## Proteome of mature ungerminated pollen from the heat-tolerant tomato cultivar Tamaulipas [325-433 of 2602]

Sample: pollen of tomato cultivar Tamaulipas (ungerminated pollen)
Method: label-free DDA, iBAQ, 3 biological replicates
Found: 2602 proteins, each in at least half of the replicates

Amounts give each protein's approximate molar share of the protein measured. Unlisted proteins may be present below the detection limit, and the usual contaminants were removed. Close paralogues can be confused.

{"rank": 325, "gene_or_accession": "CTI12_AA046280", "protein_id": "A0A2U1QCD6", "protein": "Solyc01g009240.4.1 Glycosyl hydrolase family protein (AHRD V3.3 *** A0A2U1QCD6_ARTAN)", "organism": "Artemisia annua", "amount (%)": 0.065}
{"rank": 326, "gene_or_accession": "BVC80_613g8", "protein_id": "A0A200QX89", "protein": "Solyc07g065275.1.1 NADH-ubiquinone oxidoreductase (AHRD V3.3 *** A0A200QX89_9MAGN)", "organism": "Macleaya cordata", "amount (%)": 0.064}
{"rank": 327, "gene_or_accession": "At2g47710", "protein_id": "O82240", "protein": "Solyc12g099520.3.1 Adenine nucleotide alpha hydrolases-like superfamily protein (AHRD V3.3 *** O82240_ARATH)", "organism": "Arabidopsis thaliana", "amount (%)": 0.062}
{"rank": 328, "gene_or_accession": "Solyc12g009400.2.1Pyruvatedehydrogenase.", "protein_id": "Solyc12g009400.2.1Pyruvatedehydrogenase.", "protein": "Solyc12g009400.2.1 Pyruvate dehydrogenase .1", "organism": "", "amount (%)": 0.062}
{"rank": 329, "gene_or_accession": "Solyc01g008530.3.1phenylacetaldehyderedu", "protein_id": "Solyc01g008530.3.1phenylacetaldehyderedu", "protein": "Solyc01g008530.3.1 phenylacetaldehyde reductase 1", "organism": "", "amount (%)": 0.062}
{"rank": 330, "gene_or_accession": "At3g36659", "protein_id": "F4JC28", "protein": "Solyc01g059940.2.1 Plant invertase/pectin methylesterase inhibitor superfamily protein (AHRD V3.3 *-* F4JC28_ARATH)", "organism": "Arabidopsis thaliana", "amount (%)": 0.062}
{"rank": 331, "gene_or_accession": "T459_28939", "protein_id": "A0A1U8EVJ0", "protein": "Solyc11g069720.2.1 Cell division cycle protein 48-like protein (AHRD V3.3 *** A0A1U8EVJ0_CAPAN)", "organism": "Capsicum annuum", "amount (%)": 0.062}
{"rank": 332, "gene_or_accession": "CQW23_14933", "protein_id": "A0A2G2WKJ8", "protein": "Solyc06g065830.3.1 Transmembrane 9 superfamily member (AHRD V3.3 *** A0A2G2WKJ8_CAPBA)", "organism": "Capsicum baccatum", "amount (%)": 0.061}
{"rank": 333, "gene_or_accession": "Solyc09g092380.3.1S-adenosyl-l-homocyste", "protein_id": "Solyc09g092380.3.1S-adenosyl-l-homocyste", "protein": "Solyc09g092380.3.1 S-adenosyl-l-homocysteine hydrolase", "organism": "", "amount (%)": 0.061}
{"rank": 334, "gene_or_accession": "A0A1U8E9I6", "protein_id": "A0A1U8E9I6", "protein": "Solyc10g078690.3.1 Outer envelope pore protein 16-3, chloroplastic/mitochondrial (AHRD V3.3 *** A0A1U8E9I6_CAPAN),Pfam:PF02466", "organism": "Capsicum annuum", "amount (%)": 0.061}
{"rank": 335, "gene_or_accession": "LOC100194344", "protein_id": "B6SJC8", "protein": "Solyc09g075290.3.1 60S ribosomal protein L18 (AHRD V3.3 *** B6SJC8_MAIZE)", "organism": "Zea mays", "amount (%)": 0.061}
{"rank": 336, "gene_or_accession": "Solyc08g007200.4.1Vesicle-associatedprot", "protein_id": "Solyc08g007200.4.1Vesicle-associatedprot", "protein": "Solyc08g007200.4.1 Vesicle-associated protein 2.1", "organism": "", "amount (%)": 0.061}
{"rank": 337, "gene_or_accession": "T459_13918", "protein_id": "A0A1U8GLU9", "protein": "Solyc04g011500.3.1 Actin (AHRD V3.3 *** A0A1U8GLU9_CAPAN)", "organism": "Capsicum annuum", "amount (%)": 0.06}
{"rank": 338, "gene_or_accession": "A0A2G2ZCU2", "protein_id": "A0A2G2ZCU2", "protein": "Solyc06g071910.3.1 3-oxoacyl-[acyl-carrier-protein] reductase, chloroplastic (AHRD V3.3 *** A0A2G2ZCU2_CAPAN),Pfam:PF13561", "organism": "Capsicum annuum", "amount (%)": 0.06}
{"rank": 339, "gene_or_accession": "Solyc01g105710.3.1FK506bindingprotein12", "protein_id": "Solyc01g105710.3.1FK506bindingprotein12", "protein": "Solyc01g105710.3.1 FK506 binding protein 12", "organism": "", "amount (%)": 0.06}
{"rank": 340, "gene_or_accession": "CISIN_1g031715mg", "protein_id": "C8CP48", "protein": "Solyc01g007860.3.1 Ubiquitin-conjugating enzyme variant (AHRD V3.3 *** C8CP48_CITSI)", "organism": "Citrus sinensis", "amount (%)": 0.06}
{"rank": 341, "gene_or_accession": "Solyc02g087240.4.1NADHdehydrogenase[ubiq", "protein_id": "Solyc02g087240.4.1NADHdehydrogenase[ubiq", "protein": "Solyc02g087240.4.1 NADH dehydrogenase [ubiquinone] flavoprotein 1, mitochondrial (AHRD V3.3 *** A0A2G3D9C7_CAPCH)", "organism": "", "amount (%)": 0.06}
{"rank": 342, "gene_or_accession": "T459_26353", "protein_id": "A0A1U8FH10", "protein": "Solyc10g081530.2.1 V-type proton ATPase subunit (AHRD V3.3 *** A0A1U8FH10_CAPAN)", "organism": "Capsicum annuum", "amount (%)": 0.059}
{"rank": 343, "gene_or_accession": "T459_00544", "protein_id": "A0A2G3AEK0", "protein": "Solyc08g079080.6.1 Acid beta-fructofuranosidase (AHRD V3.11 *** tr", "organism": "Capsicum annuum", "amount (%)": 0.059}
{"rank": 344, "gene_or_accession": "A8IJQ4", "protein_id": "A8IJQ4", "protein": "Solyc10g086020.4.1 Ribosomal protein S23 (AHRD V3.11 *** tr", "organism": "Chlamydomonas reinhardtii", "amount (%)": 0.058}
{"rank": 345, "gene_or_accession": "CTI12_AA529630", "protein_id": "A0A2U1L511", "protein": "Solyc09g011240.3.1 NAD(P)-linked oxidoreductase superfamily protein (AHRD V3.3 *** A0A2U1L511_ARTAN)", "organism": "Artemisia annua", "amount (%)": 0.058}
{"rank": 346, "gene_or_accession": "A0A2P6TV14", "protein_id": "A0A2P6TV14", "protein": "Solyc02g082860.3.1 Isocitrate dehydrogenase", "organism": "Chlorella sorokiniana", "amount (%)": 0.058}
{"rank": 347, "gene_or_accession": "CTI12_AA505610", "protein_id": "A0A2U1LCI8", "protein": "Solyc03g025340.1.1 Calcium-dependent lipid-binding (CaLB domain) family protein (AHRD V3.3 *-* A0A2U1LCI8_ARTAN)", "organism": "Artemisia annua", "amount (%)": 0.058}
{"rank": 348, "gene_or_accession": "A0A1Y1I8A7", "protein_id": "A0A1Y1I8A7", "protein": "Solyc10g007700.3.1 Rab family GTPase (AHRD V3.3 *** A0A1Y1I8A7_KLENI)", "organism": "Klebsormidium nitens", "amount (%)": 0.057}
{"rank": 349, "gene_or_accession": "T459_18360", "protein_id": "A0A1U8H236", "protein": "Solyc06g083180.4.1 40S ribosomal protein S8 (AHRD V3.3 *** A0A1U8H236_CAPAN)", "organism": "Capsicum annuum", "amount (%)": 0.057}
{"rank": 350, "gene_or_accession": "BVC80_8911g12", "protein_id": "A0A200QIG0", "protein": "Solyc01g091290.4.1 Sec1-like protein (AHRD V3.3 *-* A0A200QIG0_9MAGN)", "organism": "Macleaya cordata", "amount (%)": 0.057}
{"rank": 351, "gene_or_accession": "Solyc01g110390.2.1NADHdehydrogenase[ubiq", "protein_id": "Solyc01g110390.2.1NADHdehydrogenase[ubiq", "protein": "Solyc01g110390.2.1 NADH dehydrogenase [ubiquinone].1", "organism": "", "amount (%)": 0.057}
{"rank": 352, "gene_or_accession": "Solyc06g066800.2.1Nucleotide-diphospho-s", "protein_id": "Solyc06g066800.2.1Nucleotide-diphospho-s", "protein": "Solyc06g066800.2.1 Nucleotide-diphospho-sugar transferases superfamily protein (AHRD V3.3 *** AT1G64980.3)", "organism": "", "amount (%)": 0.056}
{"rank": 353, "gene_or_accession": "GLOIN_2v1874063", "protein_id": "U9T0K3", "protein": "Solyc06g081980.1.1 Pyridoxal 5-phosphate synthase pdxS subunit (AHRD V3.3 *** U9T0K3_RHIID)", "organism": "Rhizophagus irregularis", "amount (%)": 0.056}
{"rank": 354, "gene_or_accession": "A0A2G3CMP8", "protein_id": "A0A2G3CMP8", "protein": "Solyc04g071140.3.1 Serine decarboxylase (AHRD V3.3 *** A0A2G3CMP8_CAPCH)", "organism": "", "amount (%)": 0.056}
{"rank": 355, "gene_or_accession": "CQW23_28991", "protein_id": "A0A2G2VI54", "protein": "Solyc12g096220.2.1 Rop guanine nucleotide exchange factor 14 (AHRD V3.3 *** A0A2G2VI54_CAPBA)", "organism": "Capsicum baccatum", "amount (%)": 0.056}
{"rank": 356, "gene_or_accession": "Solyc09g091170.4.1NADHdehydrogenase[ubiq", "protein_id": "Solyc09g091170.4.1NADHdehydrogenase[ubiq", "protein": "Solyc09g091170.4.1 NADH dehydrogenase [ubiquinone].1", "organism": "", "amount (%)": 0.056}
{"rank": 357, "gene_or_accession": "CFOL_v3_22902", "protein_id": "A0A1Q3CGV0", "protein": "Solyc08g016580.1.1 DUF538 domain-containing protein (AHRD V3.3 *** A0A1Q3CGV0_CEPFO)", "organism": "Cephalotus follicularis", "amount (%)": 0.055}
{"rank": 358, "gene_or_accession": "Solyc02g072130.3.1Proteintransportprotei", "protein_id": "Solyc02g072130.3.1Proteintransportprotei", "protein": "Solyc02g072130.3.1 Protein transport protein Sec.1", "organism": "", "amount (%)": 0.054}
{"rank": 359, "gene_or_accession": "Solyc05g048760.3.1phosphomannomutase", "protein_id": "Solyc05g048760.3.1phosphomannomutase", "protein": "Solyc05g048760.3.1 phosphomannomutase", "organism": "", "amount (%)": 0.054}
{"rank": 360, "gene_or_accession": "GLOIN_2v1610708", "protein_id": "A0A2P4Q047", "protein": "Solyc08g080240.3.1 NADH-ubiquinone oxidoreductase (AHRD V3.3 *** A0A2P4Q047_RHIID)", "organism": "Rhizophagus irregularis", "amount (%)": 0.053}
{"rank": 361, "gene_or_accession": "L195_g000180", "protein_id": "A0A2K3NL61", "protein": "Solyc06g060080.3.1 Mitochondrial ATP synthase subunit (AHRD V3.11 *** tr", "organism": "Trifolium pratense", "amount (%)": 0.053}
{"rank": 362, "gene_or_accession": "Solyc12g013860.2.1Protonpump-interactor.", "protein_id": "Solyc12g013860.2.1Protonpump-interactor.", "protein": "Solyc12g013860.2.1 Proton pump-interactor.1", "organism": "", "amount (%)": 0.052}
{"rank": 363, "gene_or_accession": "Solyc12g098140.2.1Unknownprotein", "protein_id": "Solyc12g098140.2.1Unknownprotein", "protein": "Solyc12g098140.2.1 Unknown protein", "organism": "", "amount (%)": 0.052}
{"rank": 364, "gene_or_accession": "A0A2G3CF74", "protein_id": "A0A2G3CF74", "protein": "Solyc04g008280.2.1 4-hydroxy-4-methyl-2-oxoglutarate aldolase (AHRD V3.3 *-* A0A2G3CF74_CAPCH)", "organism": "", "amount (%)": 0.052}
{"rank": 365, "gene_or_accession": "Solyc02g093900.3.1Cytochrome.1", "protein_id": "Solyc02g093900.3.1Cytochrome.1", "protein": "Solyc02g093900.3.1 Cytochrome .1", "organism": "", "amount (%)": 0.052}
{"rank": 366, "gene_or_accession": "BVC80_8349g10", "protein_id": "A0A200QB70", "protein": "Solyc04g054980.3.1 PLAT/LH2 domain (AHRD V3.3 *** A0A200QB70_9MAGN)", "organism": "Macleaya cordata", "amount (%)": 0.051}
{"rank": 367, "gene_or_accession": "T459_26163", "protein_id": "A0A1U8EHW1", "protein": "Solyc10g083570.3.1 Fructose-bisphosphate aldolase (AHRD V3.3 *** A0A1U8EHW1_CAPAN)", "organism": "Capsicum annuum", "amount (%)": 0.051}
{"rank": 368, "gene_or_accession": "CQW23_20366", "protein_id": "A0A2G2W8J7", "protein": "Solyc01g102940.3.1 Methionine S-methyltransferase (AHRD V3.3 *** A0A2G2W8J7_CAPBA)", "organism": "Capsicum baccatum", "amount (%)": 0.051}
{"rank": 369, "gene_or_accession": "CTI12_AA180160", "protein_id": "A0A2U1P8W2", "protein": "Solyc12g042500.2.1 Gibberellin-regulated family protein (AHRD V3.3 *** A0A2U1P8W2_ARTAN)", "organism": "Artemisia annua", "amount (%)": 0.051}
{"rank": 370, "gene_or_accession": "L195_g007194", "protein_id": "A0A2K3P5R8", "protein": "Solyc09g091470.3.1 3-ketoacyl-CoA thiolase peroxisomal-like (AHRD V3.3 *** A0A2K3P5R8_TRIPR)", "organism": "Trifolium pratense", "amount (%)": 0.051}
{"rank": 371, "gene_or_accession": "Solyc10g078960.2.160SribosomalproteinL.1", "protein_id": "Solyc10g078960.2.160SribosomalproteinL.1", "protein": "Solyc10g078960.2.1 60S ribosomal protein L.1", "organism": "", "amount (%)": 0.051}
{"rank": 372, "gene_or_accession": "Solyc10g006290.3.1constitutiveplastid-li", "protein_id": "Solyc10g006290.3.1constitutiveplastid-li", "protein": "Solyc10g006290.3.1 constitutive plastid-lipid associated protein", "organism": "", "amount (%)": 0.05}
{"rank": 373, "gene_or_accession": "T459_04546", "protein_id": "A0A1U8FHZ3", "protein": "Solyc03g044000.1.1 60S ribosomal protein L26 (AHRD V3.3 *** A0A1U8FHZ3_CAPAN)", "organism": "Capsicum annuum", "amount (%)": 0.05}
{"rank": 374, "gene_or_accession": "A0A2G3D4E0", "protein_id": "A0A2G3D4E0", "protein": "Solyc02g070310.3.1 60S ribosomal protein L32 (AHRD V3.3 *** A0A2G3D4E0_CAPCH)", "organism": "", "amount (%)": 0.05}
{"rank": 375, "gene_or_accession": "34G", "protein_id": "P93786", "protein": "Solyc12g057110.2.1 14-3-3 protein (AHRD V3.3 *** P93786_SOLTU)", "organism": "Solanum lycopersicum", "amount (%)": 0.05}
{"rank": 376, "gene_or_accession": "CHLRE_12g520350v5", "protein_id": "A8J5Z8", "protein": "Solyc06g071000.3.1 Aldehyde dehydrogenase (AHRD V3.3 *** A8J5Z8_CHLRE)", "organism": "Chlamydomonas reinhardtii", "amount (%)": 0.05}
{"rank": 377, "gene_or_accession": "Solyc02g067150.5.1glycine-richproteinChr", "protein_id": "Solyc02g067150.5.1glycine-richproteinChr", "protein": "", "organism": "", "amount (%)": 0.049}
{"rank": 378, "gene_or_accession": "CQW23_21356", "protein_id": "A0A2G2VXW7", "protein": "Solyc09g007940.3.1 Adenosine kinase (AHRD V3.3 *** A0A2G2VXW7_CAPBA)", "organism": "Capsicum baccatum", "amount (%)": 0.049}
{"rank": 379, "gene_or_accession": "T459_20866", "protein_id": "A0A2G2Z5W1", "protein": "Solyc07g065170.3.1 40S ribosomal protein S8 (AHRD V3.3 *** A0A2G2Z5W1_CAPAN)", "organism": "Capsicum annuum", "amount (%)": 0.049}
{"rank": 380, "gene_or_accession": "K4BLG4", "protein_id": "K4BLG4", "protein": "Solyc03g116620.3.1 Phospholipase D (AHRD V3.3 *** K4BLG4_SOLLC)", "organism": "", "amount (%)": 0.049}
{"rank": 381, "gene_or_accession": "A0A2G3CBN4", "protein_id": "A0A2G3CBN4", "protein": "Solyc06g076970.4.1 Peptidyl-prolyl cis-trans isomerase (AHRD V3.11 *** tr", "organism": "", "amount (%)": 0.049}
{"rank": 382, "gene_or_accession": 103487678, "protein_id": "A0A1S3B9K9", "protein": "Solyc02g069300.1.1 pectinesterase inhibitor-like (AHRD V3.3 -** A0A1S3B9K9_CUCME)", "organism": "Cucumis melo", "amount (%)": 0.049}
{"rank": 383, "gene_or_accession": "LOC108980977", "protein_id": "A0A2I4DKC7", "protein": "Solyc05g053450.3.1 late embryogenesis abundant protein 1-like (AHRD V3.3 *** A0A2I4DKC7_9ROSI)", "organism": "Juglans regia", "amount (%)": 0.049}
{"rank": 384, "gene_or_accession": "ADH3", "protein_id": "E9ND18", "protein": "Solyc09g064370.4.1 S-(hydroxymethyl)glutathione dehydrogenase (AHRD V3.3 *** E9ND18_SOLHA)", "organism": "Solanum lycopersicum", "amount (%)": 0.048}
{"rank": 385, "gene_or_accession": "Q8W4V7", "protein_id": "Q8W4V7", "protein": "Solyc01g111510.3.1 Ascorbate peroxidase (AHRD V3.3 *** Q8W4V7_CAPAN)", "organism": "Capsicum annuum", "amount (%)": 0.048}
{"rank": 386, "gene_or_accession": "Solyc01g005960.3.1RNAhelicaseDEAD1", "protein_id": "Solyc01g005960.3.1RNAhelicaseDEAD1", "protein": "Solyc01g005960.3.1 RNA helicase DEAD1", "organism": "", "amount (%)": 0.048}
{"rank": 387, "gene_or_accession": "Solyc01g022750.3.1NADHdehydrogenase[ubiq", "protein_id": "Solyc01g022750.3.1NADHdehydrogenase[ubiq", "protein": "Solyc01g022750.3.1 NADH dehydrogenase [ubiquinone].1", "organism": "", "amount (%)": 0.048}
{"rank": 388, "gene_or_accession": "A0A2G3BVF2", "protein_id": "A0A2G3BVF2", "protein": "Solyc01g107760.5.1 Cysteine proteinase RD21a (AHRD V3.11 *** tr", "organism": "", "amount (%)": 0.048}
{"rank": 389, "gene_or_accession": "Solyc12g014380.3.1glucose-6-phosphateiso", "protein_id": "Solyc12g014380.3.1glucose-6-phosphateiso", "protein": "Solyc12g014380.3.1 glucose-6-phosphate isomerase DQ451687", "organism": "", "amount (%)": 0.048}
{"rank": 390, "gene_or_accession": "PP2A", "protein_id": "C0L8B0", "protein": "Solyc05g009600.4.1 Protein phosphatase 2A regulatory subunit A (AHRD V3.3 *** C0L8B0_BETPN)", "organism": "Betula pendula", "amount (%)": 0.048}
{"rank": 391, "gene_or_accession": "LOC100284269", "protein_id": "B6TRW8", "protein": "Solyc07g064800.3.1 Dihydrolipoyllysine-residue succinyltransferase component of 2-oxoglutarate dehydrogenase complex (AHRD V3.3 *** B6TRW8_MAIZE)", "organism": "Zea mays", "amount (%)": 0.047}
{"rank": 392, "gene_or_accession": "F2EKP2", "protein_id": "F2EKP2", "protein": "Solyc12g008700.3.1 40S ribosomal protein S30 (AHRD V3.3 *** F2EKP2_HORVV)", "organism": "Hordeum vulgare", "amount (%)": 0.047}
{"rank": 393, "gene_or_accession": "BADH", "protein_id": "P17202", "protein": "Aminoaldehyde dehydrogenase BADH", "organism": "Spinacia oleracea", "amount (%)": 0.047}
{"rank": 394, "gene_or_accession": "T459_35114", "protein_id": "A0A2G2XU31", "protein": "Solyc03g098795.1.1 Proteinase inhibitor type-2 (AHRD V3.3 *** A0A2G2XU31_CAPAN)", "organism": "Capsicum annuum", "amount (%)": 0.047}
{"rank": 395, "gene_or_accession": "T459_17932", "protein_id": "A0A1U8H3S2", "protein": "Solyc06g072740.1.1 Inositol-tetrakisphosphate 1-kinase (AHRD V3.3 *** A0A1U8H3S2_CAPAN)", "organism": "Capsicum annuum", "amount (%)": 0.047}
{"rank": 396, "gene_or_accession": "Solyc11g039840.2.1Cytochromeb-.1", "protein_id": "Solyc11g039840.2.1Cytochromeb-.1", "protein": "Solyc11g039840.2.1 Cytochrome b-.1", "organism": "", "amount (%)": 0.046}
{"rank": 397, "gene_or_accession": "L195_g012066", "protein_id": "A0A2K3PJA8", "protein": "Solyc06g082130.3.1 Pyruvate decarboxylase (AHRD V3.3 *** A0A2K3PJA8_TRIPR)", "organism": "Trifolium pratense", "amount (%)": 0.046}
{"rank": 398, "gene_or_accession": "CYTC1", "protein_id": "A0A314KZN8", "protein": "Solyc11g042420.2.1 Cytochrome c (AHRD V3.3 *-* A0A314KZN8_NICAT)", "organism": "Nicotiana attenuata", "amount (%)": 0.046}
{"rank": 399, "gene_or_accession": "B6UF31", "protein_id": "B6UF31", "protein": "Solyc04g074550.4.1 Cytochrome c oxidase subunit (AHRD V3.3 *-* B6UF31_MAIZE)", "organism": "Zea mays", "amount (%)": 0.046}
{"rank": 400, "gene_or_accession": "Solyc01g104590.3.1ribosomalproteinL3", "protein_id": "Solyc01g104590.3.1ribosomalproteinL3", "protein": "Solyc01g104590.3.1 ribosomal protein L3", "organism": "", "amount (%)": 0.046}
{"rank": 401, "gene_or_accession": "T459_28776", "protein_id": "A0A2G2YHV6", "protein": "Solyc06g075210.5.1 Protein disulfide-isomerase (AHRD V3.11 *** tr", "organism": "Capsicum annuum", "amount (%)": 0.046}
{"rank": 402, "gene_or_accession": "At3g22850", "protein_id": "Q9LIL3", "protein": "Solyc09g082780.3.1 Aluminum induced protein with YGL and LRDR motifs (AHRD V3.3 *** Q9LIL3_ARATH)", "organism": "Arabidopsis thaliana", "amount (%)": 0.046}
{"rank": 403, "gene_or_accession": "A0A2G2YMS7", "protein_id": "A0A2G2YMS7", "protein": "Solyc10g083650.1.1 Peroxiredoxin-2E, chloroplastic (AHRD V3.3 *** A0A2G2YMS7_CAPAN)", "organism": "Capsicum annuum", "amount (%)": 0.046}
{"rank": 404, "gene_or_accession": "L195_g014195", "protein_id": "A0A2K3PQ81", "protein": "Solyc07g026770.3.1 ATP synthase subunit G mitochondrial-like (AHRD V3.3 *** A0A2K3PQ81_TRIPR)", "organism": "Trifolium pratense", "amount (%)": 0.046}
{"rank": 405, "gene_or_accession": "CQW23_20951", "protein_id": "A0A2G2WA56", "protein": "Solyc01g109410.4.1 Dolichyl-diphosphooligosaccharide--protein glycosyltransferase 48 kDa subunit (AHRD V3.3 *** A0A2G2WA56_CAPBA)", "organism": "Capsicum baccatum", "amount (%)": 0.046}
{"rank": 406, "gene_or_accession": "A0A2G3CIX4", "protein_id": "A0A2G3CIX4", "protein": "Solyc05g055730.4.1 Methylenetetrahydrofolate reductase (AHRD V3.3 *** A0A2G3CIX4_CAPCH)", "organism": "", "amount (%)": 0.045}
{"rank": 407, "gene_or_accession": "T459_29403", "protein_id": "A0A1U8F633", "protein": "Solyc11g008870.2.1 Methylenetetrahydrofolate reductase (AHRD V3.3 *** A0A1U8F633_CAPAN)", "organism": "Capsicum annuum", "amount (%)": 0.045}
{"rank": 408, "gene_or_accession": "At5g20060", "protein_id": "Q8L9X1", "protein": "Solyc12g006870.2.1 Alpha/beta-Hydrolases superfamily protein (AHRD V3.3 *** Q8L9X1_ARATH)", "organism": "Arabidopsis thaliana", "amount (%)": 0.045}
{"rank": 409, "gene_or_accession": "A0A2G3BNP7", "protein_id": "A0A2G3BNP7", "protein": "Solyc12g007170.4.1 Glyoxysomal fatty acid beta-oxidation multifunctional protein MFP-a (AHRD V3.11 *** tr", "organism": "", "amount (%)": 0.045}
{"rank": 410, "gene_or_accession": "CTI12_AA279590", "protein_id": "A0A2U1ND46", "protein": "Solyc02g082990.5.1 Late embryogenesis abundant protein (LEA) family protein (AHRD V3.11 *** tr", "organism": "Artemisia annua", "amount (%)": 0.045}
{"rank": 411, "gene_or_accession": "BVC80_9023g37", "protein_id": "A0A200QV31", "protein": "Solyc02g087300.1.1 WD40 repeat (AHRD V3.3 *** A0A200QV31_9MAGN)", "organism": "Macleaya cordata", "amount (%)": 0.045}
{"rank": 412, "gene_or_accession": "Solyc02g076860.3.1PollenallergenOlee.1", "protein_id": "Solyc02g076860.3.1PollenallergenOlee.1", "protein": "Solyc02g076860.3.1 Pollen allergen Ole e.1", "organism": "", "amount (%)": 0.045}
{"rank": 413, "gene_or_accession": "rac3", "protein_id": "Q9S821", "protein": "Solyc02g062020.3.1 Rac-like GTP binding protein (AHRD V3.3 *** Q9S821_PHYPA)", "organism": "Physcomitrium patens", "amount (%)": 0.044}
{"rank": 414, "gene_or_accession": "Solyc11g006550.3.1urateoxidase", "protein_id": "Solyc11g006550.3.1urateoxidase", "protein": "Solyc11g006550.3.1 urate oxidase", "organism": "", "amount (%)": 0.044}
{"rank": 415, "gene_or_accession": "L195_g003263", "protein_id": "A0A2K3NUS3", "protein": "Solyc03g119090.3.1 Transducin/WD40 repeat protein (AHRD V3.3 *** A0A2K3NUS3_TRIPR)", "organism": "Trifolium pratense", "amount (%)": 0.044}
{"rank": 416, "gene_or_accession": "CQW23_20550", "protein_id": "A0A2G2W8Z5", "protein": "Solyc01g106430.3.1 Inorganic pyrophosphatase (AHRD V3.3 *** A0A2G2W8Z5_CAPBA)", "organism": "Capsicum baccatum", "amount (%)": 0.044}
{"rank": 417, "gene_or_accession": "A0A2G3BVT0", "protein_id": "A0A2G3BVT0", "protein": "Solyc01g109580.5.1 Adenylyl cyclase-associated protein (AHRD V3.11 *** tr", "organism": "", "amount (%)": 0.044}
{"rank": 418, "gene_or_accession": "LTPG9", "protein_id": "Q1PFD8", "protein": "Non-specific lipid transfer protein GPI-anchored 9", "organism": "Arabidopsis thaliana", "amount (%)": 0.044}
{"rank": 419, "gene_or_accession": "A0A2G3C3U1", "protein_id": "A0A2G3C3U1", "protein": "Solyc06g008680.3.1 Major pollen allergen Ole e 6 (AHRD V3.3 *** A0A2G3C3U1_CAPCH)", "organism": "", "amount (%)": 0.044}
{"rank": 420, "gene_or_accession": "fumC", "protein_id": "A0A248JQX4", "protein": "Solyc09g075450.3.1 Fumarate hydratase class II (AHRD V3.3 *** A0A248JQX4_9PROT)", "organism": "Nitrospirillum viridazoti", "amount (%)": 0.044}
{"rank": 421, "gene_or_accession": "Q8S3L0", "protein_id": "Q8S3L0", "protein": "Solyc07g020860.3.1 Peroxiredoxin (AHRD V3.3 *** Q8S3L0_POPPZ)", "organism": "Populus tremula", "amount (%)": 0.044}
{"rank": 422, "gene_or_accession": "T459_21616", "protein_id": "A0A1U8E2B0", "protein": "Solyc08g067020.5.1 Cytochrome b-c1 complex subunit 7 (AHRD V3.11 *** tr", "organism": "Capsicum annuum", "amount (%)": 0.043}
{"rank": 423, "gene_or_accession": "At1g65820", "protein_id": "F4IBK9", "protein": "Solyc02g081430.3.1 Microsomal glutathione s-transferase (AHRD V3.3 *** F4IBK9_ARATH)", "organism": "Arabidopsis thaliana", "amount (%)": 0.043}
{"rank": 424, "gene_or_accession": "Solyc02g067740.4.1beta-galactosidase(AHR", "protein_id": "Solyc02g067740.4.1beta-galactosidase(AHR", "protein": "Solyc02g067740.4.1 beta-galactosidase (AHRD V3.3 *** AT3G27930.1)", "organism": "", "amount (%)": 0.043}
{"rank": 425, "gene_or_accession": "CTI12_AA456640", "protein_id": "A0A2U1LTA9", "protein": "Solyc01g100360.4.1 Dihydrolipoyl dehydrogenase (AHRD V3.3 *** A0A2U1LTA9_ARTAN)", "organism": "Artemisia annua", "amount (%)": 0.043}
{"rank": 426, "gene_or_accession": "T459_23141", "protein_id": "B5LAS6", "protein": "Solyc09g013080.3.1 Acetyl-coenzyme A carboxylase carboxyl transferase subunit alpha (AHRD V3.3 *** B5LAS6_CAPAN)", "organism": "Capsicum annuum", "amount (%)": 0.043}
{"rank": 427, "gene_or_accession": "T459_29844", "protein_id": "A0A1U8EU36", "protein": "Solyc11g006070.3.1 Peptidyl-prolyl cis-trans isomerase (AHRD V3.3 *** A0A1U8EU36_CAPAN)", "organism": "Capsicum annuum", "amount (%)": 0.043}
{"rank": 428, "gene_or_accession": "T459_06400", "protein_id": "A0A1U8FW99", "protein": "Solyc02g084710.3.1 Thioredoxin (AHRD V3.3 *** A0A1U8FW99_CAPAN)", "organism": "Capsicum annuum", "amount (%)": 0.042}
{"rank": 429, "gene_or_accession": "T459_23236", "protein_id": "A0A1U8GQ51", "protein": "Solyc05g052100.3.1 Glutamate dehydrogenase (AHRD V3.3 *** A0A1U8GQ51_CAPAN)", "organism": "Capsicum annuum", "amount (%)": 0.042}
{"rank": 430, "gene_or_accession": "Solyc04g014760.3.1RhoGDP-dissociationinh", "protein_id": "Solyc04g014760.3.1RhoGDP-dissociationinh", "protein": "Solyc04g014760.3.1 Rho GDP-dissociation inhibitor.1", "organism": "", "amount (%)": 0.042}
{"rank": 431, "gene_or_accession": "eIF5A2", "protein_id": "Q6S021", "protein": "Solyc12g010060.2.1 Eukaryotic translation initiation factor 5A (AHRD V3.3 *** Q6S021_CAPAN)", "organism": "Capsicum annuum", "amount (%)": 0.042}
{"rank": 432, "gene_or_accession": "T459_10564", "protein_id": "A0A2G3A2L5", "protein": "Solyc03g117150.3.1 Plasma membrane ATPase (AHRD V3.3 *** A0A2G3A2L5_CAPAN)", "organism": "Capsicum annuum", "amount (%)": 0.042}
{"rank": 433, "gene_or_accession": "AXF42_Ash001119", "protein_id": "A0A2I0AU41", "protein": "Solyc11g013860.1.1 GDSL esterase/lipase (AHRD V3.3 *-* A0A2I0AU41_9ASPA)", "organism": "Apostasia shenzhenica", "amount (%)": 0.042}